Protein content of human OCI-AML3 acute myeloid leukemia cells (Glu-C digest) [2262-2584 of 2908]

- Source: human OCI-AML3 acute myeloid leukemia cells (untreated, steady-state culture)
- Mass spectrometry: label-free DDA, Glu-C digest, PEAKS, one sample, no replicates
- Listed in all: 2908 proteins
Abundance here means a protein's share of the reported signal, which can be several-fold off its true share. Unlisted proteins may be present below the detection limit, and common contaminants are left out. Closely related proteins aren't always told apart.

Rank	Gene	Protein id	Protein name	Amount (ppm)
2262	USP9X	Q93008	Ubiquitin carboxyl-terminal hydrolase 9X	13
2263	MYH10	P35580	Myosin-10	13
2264	SAP18	O00422	Histone deacetylase complex subunit SAP18	13
2265	SCML2	Q9UQR0	Sex comb on midleg-like protein 2	13
2266	ACBD3	Q9H3P7	Golgi resident protein GCP60	13
2267	GOLM1	Q8NBJ4	Golgi membrane protein 1	13
2268	APTX	Q7Z2E3	Aprataxin	13
2269	PRKRA	O75569	Interferon-inducible double-stranded RNA-dependent protein kinase activator A	13
2270	NCKAP5L	Q9HCH0	Nck-associated protein 5-like	13
2271	FOXO3	O43524	Forkhead box protein O3	13
2272	KTN1	Q86UP2	Kinectin	12
2273	NUBP1	P53384	Cytosolic Fe-S cluster assembly factor NUBP1	12
2274	DNAJC17	Q9NVM6	DnaJ homolog subfamily C member 17	12
2275	DUS1L	Q6P1R4	tRNA-dihydrouridine(16/17) synthase [NAD(P)(+)]-like	12
2276	ACBD5	Q5T8D3	Acyl-CoA-binding domain-containing protein 5	12
2277	CDC27	P30260	Cell division cycle protein 27 homolog	12
2278	TAP2	Q03519	Antigen peptide transporter 2	12
2279	ARPP19	P56211	cAMP-regulated phosphoprotein 19	12
2280	RBMXL2	O75526	RNA-binding motif protein, X-linked-like-2	12
2281	COQ8A	Q8NI60	Atypical kinase COQ8A, mitochondrial	12
2282	CNDP2	Q96KP4	Cytosolic non-specific dipeptidase	12
2283	FKBP5	Q13451	Peptidyl-prolyl cis-trans isomerase FKBP5	12
2284	BRCC3	P46736	Lys-63-specific deubiquitinase BRCC36	12
2285	KIF2C	Q99661	Kinesin-like protein KIF2C	12
2286	GEMIN6	Q8WXD5	Gem-associated protein 6	12
2287	SNRPE	P62304	Small nuclear ribonucleoprotein E	12
2288	RHOT2	Q8IXI1	Mitochondrial Rho GTPase 2	12
2289	LPCAT2	Q7L5N7	Lysophosphatidylcholine acyltransferase 2	12
2290	PHF2	O75151	Lysine-specific demethylase PHF2	12
2291	DHX29	Q7Z478	ATP-dependent RNA helicase DHX29	12
2292	EP400	Q96L91	E1A-binding protein p400	12
2293	FAM3C	Q92520	Protein FAM3C	12
2294	DCP1A	Q9NPI6	mRNA-decapping enzyme 1A	12
2295	ZNF318	Q5VUA4	Zinc finger protein 318	12
2296	GTF2H5	Q6ZYL4	General transcription factor IIH subunit 5	12
2297	NIPSNAP2	O75323	Protein NipSnap homolog 2	12
2298	TCAF1	Q9Y4C2	TRPM8 channel-associated factor 1	12
2299	MMP14	P50281	Matrix metalloproteinase-14	12
2300	RBM17	Q96I25	Splicing factor 45	12
2301	PLXNB2	O15031	Plexin-B2	12
2302	BTN2A2	Q8WVV5	Butyrophilin subfamily 2 member A2	12
2303	CCNA2	P20248	Cyclin-A2	12
2304	MTFR1	Q15390	Mitochondrial fission regulator 1	12
2305	RGS19	P49795	Regulator of G-protein signaling 19	12
2306	PELO	Q9BRX2	Protein pelota homolog	12
2307	PHACTR4	Q8IZ21	Phosphatase and actin regulator 4	12
2308	DDX27	Q96GQ7	Probable ATP-dependent RNA helicase DDX27	12
2309	CCR1	P32246	C-C chemokine receptor type 1	12
2310	DNAAF5	Q86Y56	Dynein axonemal assembly factor 5	12
2311	HELZ	P42694	Probable helicase with zinc finger domain	12
2312	CSTF2	P33240	Cleavage stimulation factor subunit 2	12
2313	RFXAP	O00287	Regulatory factor X-associated protein	12
2314	UBAC1	Q9BSL1	Ubiquitin-associated domain-containing protein 1	12
2315	LAMTOR4	Q0VGL1	Ragulator complex protein LAMTOR4	12
2316	OSTM1	Q86WC4	Osteopetrosis-associated transmembrane protein 1	11
2317	ANGEL2	Q5VTE6	Protein angel homolog 2	11
2318	GEMIN2	O14893	Gem-associated protein 2	11
2319	AGPAT1	Q99943	1-acyl-sn-glycerol-3-phosphate acyltransferase alpha	11
2320	LCLAT1	Q6UWP7	Lysocardiolipin acyltransferase 1	11
2321	UBLCP1	Q8WVY7	Ubiquitin-like domain-containing CTD phosphatase 1	11
2322	THOC5	Q13769	THO complex subunit 5	11
2323	NFYC	Q13952	Nuclear transcription factor Y subunit gamma	11
2324	ZNRF2	Q8NHG8	E3 ubiquitin-protein ligase ZNRF2	11
2325	SRBD1	Q8N5C6	S1 RNA-binding domain-containing protein 1	11
2326	SRFBP1	Q8NEF9	Serum response factor-binding protein 1	11
2327	TMF1	P82094	TATA element modulatory factor	11
2328	PNO1	Q9NRX1	RNA-binding protein PNO1	11
2329	LGALS3BP	Q08380	Galectin-3-binding protein	11
2330	ETHE1	O95571	Persulfide dioxygenase ETHE1, mitochondrial	11
2331	LRIF1	Q5T3J3	Ligand-dependent nuclear receptor-interacting factor 1	11
2332	RCCD1	A6NED2	RCC1 domain-containing protein 1	11
2333	HOXA10	P31260	Homeobox protein Hox-A10	11
2334	CASP9	P55211	Caspase-9	11
2335	ACYP1	P07311	Acylphosphatase-1	11
2336	ACTR1B	P42025	Beta-centractin	11
2337	LIN7A	O14910	Protein lin-7 homolog A	11
2338	NOTCH2	Q04721	Neurogenic locus notch homolog protein 2	11
2339	RBM14	Q96PK6	RNA-binding protein 14	11
2340	CUL2	Q13617	Cullin-2	11
2341	EPHX1	P07099	Epoxide hydrolase 1	11
2342	PTTG1IP	P53801	Pituitary tumor-transforming gene 1 protein-interacting protein	11
2343	MRPL9	Q9BYD2	Large ribosomal subunit protein bL9m	11
2344	SCO2	O43819	Protein SCO2 homolog, mitochondrial	11
2345	GTF2H1	P32780	General transcription factor IIH subunit 1	11
2346	ALAS1	P13196	5-aminolevulinate synthase, non-specific, mitochondrial	11
2347	MRPL37	Q9BZE1	Large ribosomal subunit protein mL37	11
2348	NOA1	Q8NC60	Nitric oxide-associated protein 1	11
2349	RAB3D	O95716	Ras-related protein Rab-3D	11
2350	AKAP13	Q12802	A-kinase anchor protein 13	11
2351	NSUN2	Q08J23	RNA cytosine C(5)-methyltransferase NSUN2	11
2352	MON1A	Q86VX9	Vacuolar fusion protein MON1 homolog A	11
2353	POLR1C	O15160	DNA-directed RNA polymerases I and III subunit RPAC1	11
2354	DYNC1LI2	O43237	Cytoplasmic dynein 1 light intermediate chain 2	11
2355	XRN1	Q8IZH2	5'-3' exoribonuclease 1	11
2356	COIL	P38432	Coilin	10
2357	DNAJB14	Q8TBM8	DnaJ homolog subfamily B member 14	10
2358	CNOT11	Q9UKZ1	CCR4-NOT transcription complex subunit 11	10
2359	EPHB3	P54753	Ephrin type-B receptor 3	10
2360	NCAPD2	Q15021	Condensin complex subunit 1	10
2361	CPNE2	Q96FN4	Copine-2	10
2362	PDCD2L	Q9BRP1	Programmed cell death protein 2-like	10
2363	ZBTB11	O95625	Zinc finger and BTB domain-containing protein 11	10
2364	AUH	Q13825	Methylglutaconyl-CoA hydratase, mitochondrial	10
2365	POGK	Q9P215	Pogo transposable element with KRAB domain	10
2366	AAMP	Q13685	Angio-associated migratory cell protein	10
2367	GINS3	Q9BRX5	DNA replication complex GINS protein PSF3	10
2368	CCDC50	Q8IVM0	Coiled-coil domain-containing protein 50	10
2369	ALDH3A2	P51648	Aldehyde dehydrogenase family 3 member A2	10
2370	IRF7	Q92985	Interferon regulatory factor 7	10
2371	SEPTIN7	Q16181	Septin-7	10
2372	MAPK8	P45983	Mitogen-activated protein kinase 8	10
2373	OVCA2	Q8WZ82	Esterase OVCA2	10
2374	BTAF1	O14981	TATA-binding protein-associated factor 172	10
2375	HEMK2	Q9Y5N5	Methyltransferase HEMK2	10
2376	NIPSNAP3A	Q9UFN0	Protein NipSnap homolog 3A	10
2377	FAR1	Q8WVX9	Fatty acyl-CoA reductase 1	10
2378	NUP42	O15504	Nucleoporin NUP42	10
2379	CASP1	P29466	Caspase-1	10
2380	PEX1	O43933	Peroxisomal ATPase PEX1	10
2381	CMTR1	Q8N1G2	Cap-specific mRNA (nucleoside-2'-O-)-methyltransferase 1	10
2382	SEC63	Q9UGP8	Translocation protein SEC63 homolog	10
2383	PIGS	Q96S52	GPI-anchor transamidase component PIGS	10
2384	UBN1	Q9NPG3	Ubinuclein-1	10
2385	FAM76B	Q5HYJ3	Protein FAM76B	10
2386	NDUFA9	Q16795	NADH dehydrogenase [ubiquinone] 1 alpha subcomplex subunit 9, mitochondrial	10
2387	WRN	Q14191	Bifunctional 3'-5' exonuclease/ATP-dependent helicase WRN	10
2388	HSCB	Q8IWL3	Iron-sulfur cluster co-chaperone protein HscB	10
2389	ATG3	Q9NT62	Ubiquitin-like-conjugating enzyme ATG3	10
2390	CHD7	Q9P2D1	Chromodomain-helicase-DNA-binding protein 7	10
2391	ANKRD13A	Q8IZ07	Ankyrin repeat domain-containing protein 13A	10
2392	CC2D1B	Q5T0F9	Coiled-coil and C2 domain-containing protein 1B	10
2393	SHC1	P29353	SHC-transforming protein 1	9.9
2394	POLR3D	P05423	DNA-directed RNA polymerase III subunit RPC4	9.9
2395	LIN9	Q5TKA1	Protein lin-9 homolog	9.9
2396	TGOLN2	O43493	Trans-Golgi network integral membrane protein 2	9.9
2397	PLOD3	O60568	Multifunctional procollagen lysine hydroxylase and glycosyltransferase LH3	9.8
2398	ALDH4A1	P30038	Delta-1-pyrroline-5-carboxylate dehydrogenase, mitochondrial	9.8
2399	TMCO6	Q96DC7	Transmembrane and coiled-coil domain-containing protein 6	9.8
2400	KMT2D	O14686	Histone-lysine N-methyltransferase 2D	9.8
2401	MYB	P10242	Transcriptional activator Myb	9.7
2402	TRAPPC8	Q9Y2L5	Trafficking protein particle complex subunit 8	9.7
2403	PGK2	P07205	Phosphoglycerate kinase 2	9.7
2404	TMEM87A	Q8NBN3	Transmembrane protein 87A	9.7
2405	ERCC5	P28715	DNA excision repair protein ERCC-5	9.7
2406	ACOT8	O14734	Acyl-coenzyme A thioesterase 8	9.7
2407	PARN	O95453	Poly(A)-specific ribonuclease PARN	9.6
2408	TFEB	P19484	Transcription factor EB	9.6
2409	YTHDF2	Q9Y5A9	YTH domain-containing family protein 2	9.6
2410	CENPB	P07199	Major centromere autoantigen B	9.6
2411	RANBP9	Q96S59	Ran-binding protein 9	9.6
2412	RRP9	O43818	U3 small nucleolar RNA-interacting protein 2	9.6
2413	MLF2	Q15773	Myeloid leukemia factor 2	9.6
2414	MRPS12	O15235	Small ribosomal subunit protein uS12m	9.6
2415	COMMD10	Q9Y6G5	COMM domain-containing protein 10	9.5
2416	CDK9	P50750	Cyclin-dependent kinase 9	9.5
2417	AKR1A1	P14550	Aldo-keto reductase family 1 member A1	9.5
2418	DDRGK1	Q96HY6	DDRGK domain-containing protein 1	9.5
2419	APBB1IP	Q7Z5R6	Amyloid beta A4 precursor protein-binding family B member 1-interacting protein	9.5
2420	UQCC1	Q9NVA1	Ubiquinol-cytochrome c reductase complex assembly factor 1	9.4
2421	CINP	Q9BW66	Cyclin-dependent kinase 2-interacting protein	9.4
2422	NUDT9	Q9BW91	ADP-ribose pyrophosphatase, mitochondrial	9.4
2423	DSN1	Q9H410	Kinetochore-associated protein DSN1 homolog	9.4
2424	KIAA0319L	Q8IZA0	Dyslexia-associated protein KIAA0319-like protein	9.4
2425	ZNF24	P17028	Zinc finger protein 24	9.3
2426	ENOPH1	Q9UHY7	Enolase-phosphatase E1	9.3
2427	MADD	Q8WXG6	MAP kinase-activating death domain protein	9.3
2428	ANXA1	P04083	Annexin A1	9.3
2429	BMS1	Q14692	Ribosome biogenesis protein BMS1 homolog	9.3
2430	CRACR2A	Q9BSW2	EF-hand calcium-binding domain-containing protein 4B	9.3
2431	EIF3H	O15372	Eukaryotic translation initiation factor 3 subunit H	9.3
2432	NME6	O75414	Nucleoside diphosphate kinase 6	9.3
2433	FANCI	Q9NVI1	Fanconi anemia group I protein	9.2
2434	DOK3	Q7L591	Docking protein 3	9.2
2435	VPS51	Q9UID3	Vacuolar protein sorting-associated protein 51 homolog	9.2
2436	COPS7A	Q9UBW8	COP9 signalosome complex subunit 7a	9.2
2437	CYP51A1	Q16850	Lanosterol 14-alpha demethylase	9.1
2438	CHMP1B	Q7LBR1	Charged multivesicular body protein 1b	9.1
2439	TAF6L	Q9Y6J9	TAF6-like RNA polymerase II p300/CBP-associated factor-associated factor 65 kDa subunit 6L	9.1
2440	NVL	O15381	Nuclear valosin-containing protein-like	9.1
2441	ASAH1	Q13510	Acid ceramidase	9.1
2442	SPOUT1	Q5T280	28S rRNA (uridine-N(3))-methyltransferase	9.1
2443	TSR2	Q969E8	Pre-rRNA-processing protein TSR2 homolog	9.1
2444	RAD23B	P54727	UV excision repair protein RAD23 homolog B	9.1
2445	YME1L1	Q96TA2	ATP-dependent zinc metalloprotease YME1L1	9
2446	FAM210A	Q96ND0	Protein FAM210A	9
2447	TMEM165	Q9HC07	Putative divalent cation/proton antiporter TMEM165	9
2448	AKAP10	O43572	A-kinase anchor protein 10, mitochondrial	9
2449	BCOR	Q6W2J9	BCL-6 corepressor	9
2450	SMYD5	Q6GMV2	Protein-lysine N-trimethyltransferase SMYD5	9
2451	LIMK1	P53667	LIM domain kinase 1	8.9
2452	NAA20	P61599	N-alpha-acetyltransferase 20	8.9
2453	ING5	Q8WYH8	Inhibitor of growth protein 5	8.9
2454	RIOK2	Q9BVS4	Serine/threonine-protein kinase RIO2	8.9
2455	PPOX	P50336	Protoporphyrinogen oxidase	8.9
2456	GATC	O43716	Glutamyl-tRNA(Gln) amidotransferase subunit C, mitochondrial	8.8
2457	FAM120B	Q96EK7	Constitutive coactivator of peroxisome proliferator-activated receptor gamma	8.8
2458	OXA1L	Q15070	Mitochondrial inner membrane protein OXA1L	8.8
2459	USP4	Q13107	Ubiquitin carboxyl-terminal hydrolase 4	8.8
2460	MYO9B	Q13459	Unconventional myosin-IXb	8.8
2461	IVNS1ABP	Q9Y6Y0	Influenza virus NS1A-binding protein	8.8
2462	NCOA6	Q14686	Nuclear receptor coactivator 6	8.8
2463	C9orf85	Q96MD7	Uncharacterized protein C9orf85	8.8
2464	GPATCH1	Q9BRR8	G patch domain-containing protein 1	8.8
2465	UNC45A	Q9H3U1	Protein unc-45 homolog A	8.7
2466	URB1	O60287	Nucleolar pre-ribosomal-associated protein 1	8.7
2467	TBC1D15	Q8TC07	TBC1 domain family member 15	8.7
2468	GCC1	Q96CN9	GRIP and coiled-coil domain-containing protein 1	8.7
2469	VPS33A	Q96AX1	Vacuolar protein sorting-associated protein 33A	8.6
2470	SLC39A6	Q13433	Zinc transporter ZIP6	8.6
2471	CENPT	Q96BT3	Centromere protein T	8.6
2472	PRKAA1	Q13131	5'-AMP-activated protein kinase catalytic subunit alpha-1	8.6
2473	MPST	P25325	3-mercaptopyruvate sulfurtransferase	8.6
2474	BAG4	O95429	BAG family molecular chaperone regulator 4	8.6
2475	EIF2B5	Q13144	Translation initiation factor eIF2B subunit epsilon	8.6
2476	SDR39U1	Q9NRG7	Epimerase family protein SDR39U1	8.6
2477	NT5C3A	Q9H0P0	Cytosolic 5'-nucleotidase 3A	8.6
2478	CGREF1	Q99674	Cell growth regulator with EF hand domain protein 1	8.5
2479	WDR33	Q9C0J8	pre-mRNA 3' end processing protein WDR33	8.5
2480	SDHAF2	Q9NX18	Succinate dehydrogenase assembly factor 2, mitochondrial	8.5
2481	FXR2	P51116	RNA-binding protein FXR2	8.5
2482	PCCB	P05166	Propionyl-CoA carboxylase beta chain, mitochondrial	8.5
2483	USP11	P51784	Ubiquitin carboxyl-terminal hydrolase 11	8.5
2484	SH3BP1	Q9Y3L3	SH3 domain-binding protein 1	8.5
2485	PPIL4	Q8WUA2	Peptidyl-prolyl cis-trans isomerase-like 4	8.4
2486	FIGNL1	Q6PIW4	Fidgetin-like protein 1	8.4
2487	TRMT1	Q9NXH9	tRNA (guanine(26)-N(2))-dimethyltransferase	8.4
2488	UNK	Q9C0B0	RING finger protein unkempt homolog	8.4
2489	RPF1	Q9H9Y2	Ribosome production factor 1	8.4
2490	ARHGEF40	Q8TER5	Rho guanine nucleotide exchange factor 40	8.4
2491	IRF5	Q13568	Interferon regulatory factor 5	8.3
2492	TTC27	Q6P3X3	Tetratricopeptide repeat protein 27	8.3
2493	ACD	Q96AP0	Adrenocortical dysplasia protein homolog	8.3
2494	ECI1	P42126	Enoyl-CoA delta isomerase 1, mitochondrial	8.3
2495	CHM	P24386	Rab proteins geranylgeranyltransferase component A 1	8.3
2496	MTMR3	Q13615	Phosphatidylinositol-3,5-bisphosphate 3-phosphatase MTMR3	8.2
2497	NDE1	Q9NXR1	Nuclear distribution protein nudE homolog 1	8.2
2498	PACS1	Q6VY07	Phosphofurin acidic cluster sorting protein 1	8.2
2499	IFI35	P80217	Interferon-induced 35 kDa protein	8.2
2500	CELF1	Q92879	CUGBP Elav-like family member 1	8.2
2501	HAUS7	Q99871	HAUS augmin-like complex subunit 7	8.2
2502	CDC42EP3	Q9UKI2	Cdc42 effector protein 3	8.2
2503	NBN	O60934	Nibrin	8.2
2504	OXSM	Q9NWU1	3-oxoacyl-[acyl-carrier-protein] synthase, mitochondrial	8.2
2505	UBE3A	Q05086	Ubiquitin-protein ligase E3A	8.1
2506	AAK1	Q2M2I8	AP2-associated protein kinase 1	8.1
2507	KIF7	Q2M1P5	Kinesin-like protein KIF7	8.1
2508	PTGR2	Q8N8N7	Prostaglandin reductase 2	8.1
2509	SCAMP4	Q969E2	Secretory carrier-associated membrane protein 4	8.1
2510	XAB2	Q9HCS7	Pre-mRNA-splicing factor SYF1	8.1
2511	BCAR1	P56945	Breast cancer anti-estrogen resistance protein 1	8.1
2512	RMI1	Q9H9A7	RecQ-mediated genome instability protein 1	8
2513	PSME3IP1	Q9GZU8	PSME3-interacting protein	8
2514	FASTKD5	Q7L8L6	FAST kinase domain-containing protein 5, mitochondrial	8
2515	SDC2	P34741	Syndecan-2	8
2516	BSDC1	Q9NW68	BSD domain-containing protein 1	8
2517	PVR	P15151	Poliovirus receptor	8
2518	ERICH1	Q86X53	Glutamate-rich protein 1	7.9
2519	ZNF830	Q96NB3	Zinc finger protein 830	7.9
2520	KIF21B	O75037	Kinesin-like protein KIF21B	7.9
2521	METTL16	Q86W50	RNA N(6)-adenosine-methyltransferase METTL16	7.8
2522	DCAF13	Q9NV06	DDB1- and CUL4-associated factor 13	7.8
2523	ALDH3B1	P43353	Aldehyde dehydrogenase family 3 member B1	7.8
2524	PAAF1	Q9BRP4	Proteasomal ATPase-associated factor 1	7.8
2525	MRPL17	Q9NRX2	Large ribosomal subunit protein bL17m	7.8
2526	RB1	P06400	Retinoblastoma-associated protein	7.8
2527	C11orf54	Q9H0W9	Ester hydrolase C11orf54	7.7
2528	UBE2J2	Q8N2K1	Ubiquitin-conjugating enzyme E2 J2	7.7
2529	MIS18BP1	Q6P0N0	Mis18-binding protein 1	7.7
2530	SETD7	Q8WTS6	Histone-lysine N-methyltransferase SETD7	7.7
2531	MLEC	Q14165	Malectin	7.7
2532	HERC2	O95714	E3 ubiquitin-protein ligase HERC2	7.7
2533	CD99L2	Q8TCZ2	CD99 antigen-like protein 2	7.7
2534	SLC38A5	Q8WUX1	Sodium-coupled neutral amino acid transporter 5	7.7
2535	CASP10	Q92851	Caspase-10	7.7
2536	ACO1	P21399	Cytoplasmic aconitate hydratase	7.7
2537	CPAP	Q9HC77	Centrosomal P4.1-associated protein	7.7
2538	VPS33B	Q9H267	Vacuolar protein sorting-associated protein 33B	7.6
2539	ACSL5	Q9ULC5	Long-chain-fatty-acid--CoA ligase 5	7.6
2540	MAP2K4	P45985	Dual specificity mitogen-activated protein kinase kinase 4	7.6
2541	MIS18A	Q9NYP9	Protein Mis18-alpha	7.5
2542	RAB39A	Q14964	Ras-related protein Rab-39A	7.5
2543	TMEM141	Q96I45	Transmembrane protein 141	7.5
2544	CRYBG3	Q68DQ2	Very large A-kinase anchor protein	7.5
2545	RALA	P11233	Ras-related protein Ral-A	7.5
2546	SSU72	Q9NP77	RNA polymerase II subunit A C-terminal domain phosphatase SSU72	7.5
2547	NDOR1	Q9UHB4	NADPH-dependent diflavin oxidoreductase 1	7.4
2548	DISC1	Q9NRI5	Disrupted in schizophrenia 1 protein	7.4
2549	MACO1	Q8N5G2	Macoilin	7.4
2550	C15orf40	Q8WUR7	UPF0235 protein C15orf40	7.4
2551	MELK	Q14680	Maternal embryonic leucine zipper kinase	7.4
2552	IMP4	Q96G21	U3 small nucleolar ribonucleoprotein protein IMP4	7.4
2553	GABPA	Q06546	GA-binding protein alpha chain	7.3
2554	APC	P25054	Adenomatous polyposis coli protein	7.3
2555	KHNYN	O15037	Protein KHNYN	7.3
2556	IPO9	Q96P70	Importin-9	7.3
2557	AKT2	P31751	RAC-beta serine/threonine-protein kinase	7.3
2558	APIP	Q96GX9	Methylthioribulose-1-phosphate dehydratase	7.3
2559	QTRT1	Q9BXR0	Queuine tRNA-ribosyltransferase catalytic subunit 1	7.3
2560	EAF2	Q96CJ1	ELL-associated factor 2	7.3
2561	ZNF646	O15015	Zinc finger protein 646	7.2
2562	PRAF2	O60831	PRA1 family protein 2	7.2
2563	HSPA13	P48723	Heat shock 70 kDa protein 13	7.2
2564	RBM12B	Q8IXT5	RNA-binding protein 12B	7.2
2565	CPSF3	Q9UKF6	Cleavage and polyadenylation specificity factor subunit 3	7.2
2566	CCDC88C	Q9P219	Protein Daple	7.2
2567	EDEM3	Q9BZQ6	ER degradation-enhancing alpha-mannosidase-like protein 3	7.2
2568	RASSF2	P50749	Ras association domain-containing protein 2	7.2
2569	RUSC1	Q9BVN2	AP-4 complex accessory subunit RUSC1	7.1
2570	PPP4R1	Q8TF05	Serine/threonine-protein phosphatase 4 regulatory subunit 1	7.1
2571	ZNF579	Q8NAF0	Zinc finger protein 579	7.1
2572	IFI44	Q8TCB0	Interferon-induced protein 44	7.1
2573	KIN	O60870	DNA/RNA-binding protein KIN17	7
2574	CUTA	O60888	Protein CutA	7
2575	PAPSS1	O43252	Bifunctional 3'-phosphoadenosine 5'-phosphosulfate synthase 1	7
2576	MRPL2	Q5T653	Large ribosomal subunit protein uL2m	7
2577	NAXE	Q8NCW5	NAD(P)H-hydrate epimerase	7
2578	ACP3	P15309	Prostatic acid phosphatase	6.9
2579	SCLY	Q96I15	Selenocysteine lyase	6.9
2580	SIRT1	Q96EB6	NAD-dependent protein deacetylase sirtuin-1	6.9
2581	THG1L	Q9NWX6	Probable tRNA(His) guanylyltransferase	6.9
2582	NMNAT1	Q9HAN9	Nicotinamide/nicotinic acid mononucleotide adenylyltransferase 1	6.9
2583	RBM33	Q96EV2	RNA-binding protein 33	6.9
2584	CIAO2A	Q9H5X1	Cytosolic iron-sulfur assembly component 2A	6.9